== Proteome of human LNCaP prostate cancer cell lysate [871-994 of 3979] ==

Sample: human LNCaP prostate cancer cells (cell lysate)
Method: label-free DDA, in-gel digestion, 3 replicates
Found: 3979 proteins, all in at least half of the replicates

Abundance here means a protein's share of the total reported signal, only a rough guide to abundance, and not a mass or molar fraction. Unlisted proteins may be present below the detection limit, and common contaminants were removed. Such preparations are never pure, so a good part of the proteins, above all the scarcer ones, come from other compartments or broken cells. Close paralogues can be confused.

symbol	name	share (%)	seen in
OSBPL8	Oxysterol-binding protein-related protein 8	0.014	3/3
LAMA3	Laminin subunit alpha-3	0.014	3/3
STK39	STE20/SPS1-related proline-alanine-rich protein kinase	0.014	3/3
ESD	S-formylglutathione hydrolase	0.013	3/3
MLEC	Malectin	0.013	3/3
PSME3	Proteasome activator complex subunit 3	0.013	3/3
RTCB	RNA-splicing ligase RtcB homolog	0.013	3/3
LCP1	Plastin-2	0.013	3/3
USP10	Ubiquitin carboxyl-terminal hydrolase 10	0.013	3/3
SEPTIN9	Septin-9	0.013	3/3
EIF6	Eukaryotic translation initiation factor 6	0.013	3/3
DDX23	Probable ATP-dependent RNA helicase DDX23	0.013	3/3
DTYMK	Thymidylate kinase	0.013	3/3
ALDH3A2	Aldehyde dehydrogenase family 3 member A2	0.013	3/3
SLC25A4	ADP/ATP translocase 1	0.013	3/3
ATP6V1B2	V-type proton ATPase subunit B, brain isoform	0.013	3/3
AACS	Acetoacetyl-CoA synthetase	0.013	3/3
SAFB	Scaffold attachment factor B1	0.013	3/3
PRKD1	Serine/threonine-protein kinase D1	0.013	3/3
TMEM165	Putative divalent cation/proton antiporter TMEM165	0.013	3/3
PAFAH1B1	Platelet-activating factor acetylhydrolase IB subunit beta	0.013	3/3
SCAMP3	Secretory carrier-associated membrane protein 3	0.013	3/3
TMEM245	Transmembrane protein 245	0.013	3/3
API5	Apoptosis inhibitor 5	0.013	3/3
CSNK2A1	Casein kinase II subunit alpha	0.013	3/3
CCAR1	Cell division cycle and apoptosis regulator protein 1	0.013	3/3
PSMB7	Proteasome subunit beta type-7	0.013	3/3
TSN	Translin	0.013	3/3
MAPRE1	Microtubule-associated protein RP/EB family member 1	0.013	3/3
TM9SF1	Transmembrane 9 superfamily member 1	0.013	3/3
ACOX1	Peroxisomal acyl-coenzyme A oxidase 1	0.013	3/3
CASK	Peripheral plasma membrane protein CASK	0.013	3/3
EIF4A2	Eukaryotic initiation factor 4A-II	0.013	3/3
LTA4H	Leukotriene A-4 hydrolase	0.013	3/3
NUP133	Nuclear pore complex protein Nup133	0.013	3/3
ABCF2	ATP-binding cassette sub-family F member 2	0.013	3/3
KIFBP	KIF-binding protein	0.013	3/3
NDUFV1	NADH dehydrogenase [ubiquinone] flavoprotein 1, mitochondrial	0.013	3/3
SUPT5H	Transcription elongation factor SPT5	0.013	3/3
RBM12	RNA-binding protein 12	0.013	3/3
LNPEP	Leucyl-cystinyl aminopeptidase	0.013	3/3
GLS	Glutaminase kidney isoform, mitochondrial	0.013	3/3
DHFR	Dihydrofolate reductase	0.013	3/3
COPS2	COP9 signalosome complex subunit 2	0.012	3/3
GRSF1	G-rich sequence factor 1	0.012	3/3
SEPTIN7	Septin-7	0.012	3/3
COPS6	COP9 signalosome complex subunit 6	0.012	3/3
SPON2	Spondin-2	0.012	3/3
PAPSS1	Bifunctional 3'-phosphoadenosine 5'-phosphosulfate synthase 1	0.012	3/3
NDUFA9	NADH dehydrogenase [ubiquinone] 1 alpha subcomplex subunit 9, mitochondrial	0.012	3/3
PGM3	Phosphoacetylglucosamine mutase	0.012	3/3
GOLGA3	Golgin subfamily A member 3	0.012	3/3
CMBL	Carboxymethylenebutenolidase homolog	0.012	3/3
ARPC4	Actin-related protein 2/3 complex subunit 4	0.012	3/3
RPL21	Large ribosomal subunit protein eL21	0.012	3/3
PNPO	Pyridoxine-5'-phosphate oxidase	0.012	3/3
NDUFS3	NADH dehydrogenase [ubiquinone] iron-sulfur protein 3, mitochondrial	0.012	3/3
GLRX3	Glutaredoxin-3	0.012	3/3
TCERG1	Transcription elongation regulator 1	0.012	3/3
H3Y2	Histone H3.X	0.012	3/3
PPP2CA	Serine/threonine-protein phosphatase 2A catalytic subunit alpha isoform	0.012	3/3
RBBP4	Histone-binding protein RBBP4	0.012	2/3
AP2A2	AP-2 complex subunit alpha-2	0.012	3/3
ACTR1A	Alpha-centractin	0.012	3/3
CBS	Cystathionine beta-synthase	0.012	3/3
SEC24D	Protein transport protein Sec24D	0.012	3/3
ZC3HAV1	Zinc finger CCCH-type antiviral protein 1	0.012	3/3
MAGED2	Melanoma-associated antigen D2	0.012	3/3
EPS15L1	Epidermal growth factor receptor substrate 15-like 1	0.012	3/3
WFS1	Wolframin	0.012	3/3
ACTR3	Actin-related protein 3	0.012	3/3
SEC13	Protein SEC13 homolog	0.012	3/3
GET3	ATPase GET3	0.012	3/3
SRPRB	Signal recognition particle receptor subunit beta	0.012	3/3
ANKRD17	Ankyrin repeat domain-containing protein 17	0.012	3/3
ACADM	Medium-chain specific acyl-CoA dehydrogenase, mitochondrial	0.012	3/3
ADK	Adenosine kinase	0.012	3/3
HNRNPA0	Heterogeneous nuclear ribonucleoprotein A0	0.012	2/3
SPAG9	C-Jun-amino-terminal kinase-interacting protein 4	0.012	3/3
GRPEL1	GrpE protein homolog 1, mitochondrial	0.012	3/3
MAT2A	S-adenosylmethionine synthase isoform type-2	0.012	3/3
PPP1R7	Protein phosphatase 1 regulatory subunit 7	0.012	3/3
RPL24	Large ribosomal subunit protein eL24	0.012	3/3
EMD	Emerin	0.012	3/3
UQCRFS1	Cytochrome b-c1 complex subunit Rieske, mitochondrial	0.012	3/3
RAB3GAP2	Rab3 GTPase-activating protein non-catalytic subunit	0.012	3/3
NUP98	Nuclear pore complex protein Nup98-Nup96	0.012	3/3
RSL1D1	Ribosomal L1 domain-containing protein 1	0.012	3/3
ACBD3	Golgi resident protein GCP60	0.012	3/3
CHORDC1	Cysteine and histidine-rich domain-containing protein 1	0.012	3/3
PDHB	Pyruvate dehydrogenase E1 component subunit beta, mitochondrial	0.012	3/3
SNX2	Sorting nexin-2	0.012	3/3
RPL29	Large ribosomal subunit protein eL29	0.012	3/3
ARRDC1	Arrestin domain-containing protein 1	0.012	3/3
NCKAP1	Nck-associated protein 1	0.012	3/3
ANXA2	Annexin A2	0.012	3/3
RPL10	Large ribosomal subunit protein uL16	0.012	3/3
HMGB2	High mobility group protein B2	0.012	2/3
HK2	Hexokinase-2	0.012	3/3
TXNL1	Thioredoxin-like protein 1	0.011	3/3
ERLIN2	Erlin-2	0.011	3/3
OGT	UDP-N-acetylglucosamine--peptide N-acetylglucosaminyltransferase 110 kDa subunit	0.011	3/3
HSPA4L	Heat shock 70 kDa protein 4L	0.011	3/3
ARL3	ADP-ribosylation factor-like protein 3	0.011	3/3
CALD1	Caldesmon	0.011	3/3
UBTF	Nucleolar transcription factor 1	0.011	3/3
FXR2	RNA-binding protein FXR2	0.011	3/3
EXOSC10	Exosome complex component 10	0.011	3/3
IGSF8	Immunoglobulin superfamily member 8	0.011	3/3
FDPS	Farnesyl pyrophosphate synthase	0.011	3/3
SF1	Splicing factor 1	0.011	3/3
SYNGR2	Synaptogyrin-2	0.011	3/3
DHX30	ATP-dependent RNA helicase DHX30	0.011	3/3
CPD	Carboxypeptidase D	0.011	3/3
RRP12	RRP12-like protein	0.011	3/3
CTBP1	C-terminal-binding protein 1	0.011	3/3
ALDH2	Aldehyde dehydrogenase, mitochondrial	0.011	3/3
P4HA1	Prolyl 4-hydroxylase subunit alpha-1	0.011	3/3
ME2	NAD-dependent malic enzyme, mitochondrial	0.011	3/3
BAG6	Large proline-rich protein BAG6	0.011	3/3
ASS1	Argininosuccinate synthase	0.011	3/3
GYG1	Glycogenin-1	0.011	3/3
PRKACB	cAMP-dependent protein kinase catalytic subunit beta	0.011	3/3
STEAP1	STEAP1 protein	0.011	3/3